# Znhit2 (Zinc finger HIT domain-containing protein 2) in Mus musculus [Q9QY66]

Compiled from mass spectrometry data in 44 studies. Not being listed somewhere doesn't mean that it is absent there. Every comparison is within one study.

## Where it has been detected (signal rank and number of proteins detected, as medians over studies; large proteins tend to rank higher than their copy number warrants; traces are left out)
- immortalized macrophages; rank 2300 of 4900 (1 study)
- round spermatids; rank 3000 of 7000 (1 study)
- mini-oocytes; rank 2800 of 6000 (1 study)
- activated CD4+ T cells; rank 2600 of 4800 (1 study)
- primary neurons; rank 3800 of 9200 (1 study)
- MIN6 cells; rank 3700 of 8300 (1 study)
- bone marrow inflammatory monocytes; rank 3300 of 6700 (1 study)
- embryonic stem cells; rank 3700 of 6200 (4 studies, 1900 to 4100)
- E0771 cells; rank 3600 of 6000 (1 study)
- RAW264.7 cells; rank 3800 of 6200 (1 study)
- Th2 cells; rank 4200 of 7200 (1 study)
- hepatocytes; rank 4300 of 7700 (2 studies, 3700 to 4900)
- testis; rank 4500 of 8400 (1 study)
- pancreatic cancer cells; rank 4200 of 7100 (1 study)
- embryo; rank 3800 of 5700 (1 study)
- embryonic fibroblasts; rank 4200 of 7100 (6 studies, 2200 to 5900)
- immortalized bone marrow-derived macrophages; rank 4000 of 6300 (1 study)
- NIH-3T3 cells; rank 4300 of 6800 (2 studies, 4200 to 4500)
- J774A.1 cells; rank 4100 of 5900 (1 study)
- spermatogonia; rank 4700 of 7300 (1 study)
- mast cells; rank 4500 of 6600 (1 study)
- Hepa 1-6 cells; rank 5000 of 7800 (1 study)
- CD8+ T cells; rank 4900 of 7100 (3 studies, 3800 to 4900)
- fibroblasts; rank 5200 of 7900 (1 study)
- posterior presomitic mesoderm; rank 5200 of 7800 (1 study)

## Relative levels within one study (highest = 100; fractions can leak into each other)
- fractions of neural stem cells: cytosol 100, whole 60, nucleus 34

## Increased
- activated vs naive, in primary B cells from mouse lymph nodes: quantified only in Activated control (n=3)
- LPS and IL-4 (24 h) vs naive, in CD19+ B cells sorted from lymph nodes of adult C57BL/6 mice: 2.7x (n=3)
- anti-CD40 + IL-4 (40 h) vs naive, in B cells purified from lymph nodes of adult C57BL/6 mice: 3.5x (n=3)
- anti-IgM (40 h) vs naive, in B cells purified from lymph nodes of adult C57BL/6 mice: 3.8x (n=3)
- anti-IgM + anti-CD40 (40 h) vs naive, in B cells purified from lymph nodes of adult C57BL/6 mice: 4.9x (n=3)
- anti-IgM + anti-CD40 + IL-4 (40 h) vs naive, in B cells purified from lymph nodes of adult C57BL/6 mice: 5x (n=3)
- anti-IgM + IL-4 (40 h) vs naive, in B cells purified from lymph nodes of adult C57BL/6 mice: 5.2x (n=3)
- CD3/CD28 activation for 24 h vs non-stimulated, empty vector, in primary CD4+ T cells from mice transduced with an empty vector: 2x (n=4)
- CD3/CD28 activation for 48 h vs non-stimulated, empty vector, in primary CD4+ T cells from mice transduced with an empty vector: 2.1x (n=4)
- CD3/CD28 stimulation for 48 h vs not stimulated, Foxk1 knockout, in CD8+ T cells from wild-type mice: 2.5x (n=4)
- 72 h of epiblast-like cell induction vs untreated, in mouse embryonic stem cells (E14TG2a) differentiated towards epiblast-like cells: 1.9x (n=4)
- serum/LIF steady state vs 2iL ground state, in mouse E14Tg2a embryonic stem cells: quantified only in SL steady state (n=3)
- epiblast-like stem cells (72 h) vs 2iL ground state, in mouse E14Tg2a embryonic stem cells: quantified only in EpiLSC (n=3)
- 2iL to serum/LIF for 1 day vs 2iL, in mouse E14Tg2a embryonic stem cells: quantified only in SL day 1 (n=3)
- 2iL to serum/LIF for 3 days vs 2iL, in mouse E14Tg2a embryonic stem cells: quantified only in SL day 3 (n=3)
- 2iL to serum/LIF for 7 days vs 2iL, in mouse E14Tg2a embryonic stem cells: quantified only in SL day 7 (n=3)
- ethanol vs untreated, in wild-type cells, in mouse kidney medullary (KM) cells: quantified only in WT EtOH (n=3)
- siRNA knockdown vs negative control siRNA, in cultured NG2-positive pericytes from mouse skin: 2x (n=3)
- zygotene vs leptotene spermatocytes, in sorted male germ cells from mouse testis: 1.6x (n=3)
- early pachytene vs zygotene spermatocytes, in sorted male germ cells from mouse testis: 1.9x (n=3)
- early diplotene vs late pachytene spermatocytes, in sorted male germ cells from mouse testis: 1.9x (n=3)

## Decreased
- MYCi361 vs untreated, both activated, in primary B cells from mouse lymph nodes: 2x (n=3)
- wild-type C. rodentium-attached cells (6 dpi) vs uninfected, in EpCAM+ colonic epithelial cells sorted from distal colon of C57BL/6 mice: 1.3x (n=3)
- CYLD-deficient vs wild-type, day 3 of reprogramming, in mouse embryonic fibroblasts and early iPSC colonies during reprogramming with Yamanaka factors: 2.3x (n=3)
- CYLD-deficient vs wild-type, day 4 of reprogramming, in mouse embryonic fibroblasts and early iPSC colonies during reprogramming with Yamanaka factors: quantified only in WT day 4 (n=3)
- CMTR1 conditional knockout (Emx1-Cre) vs wild type, in hippocampus of 10-week-old male mice: 1.3x (n=4)
- IgE and IL-33 vs untreated, in cultured primary mouse mast cells: 1.7x (n=4)
- IL-4 and IL-33 vs untreated, in cultured primary mouse mast cells: 1.7x (n=4)
- IgE, IL-4 and IL-33 vs untreated, in cultured primary mouse mast cells: 2.1x (n=4)

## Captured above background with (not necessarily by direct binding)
- LysoTag lysosome IP vs mock IP, wild-type VPS35, in anti-HA pull-downs from immortalized mouse embryonic fibroblasts: quantified only in WT lysosome IP (n=6)

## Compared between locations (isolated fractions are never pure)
- nucleus vs whole cell input, in mouse neural stem cells: 1.7x lower (n=4)
- nucleus vs cytosol, in mouse neural stem cells: 3x lower (n=4)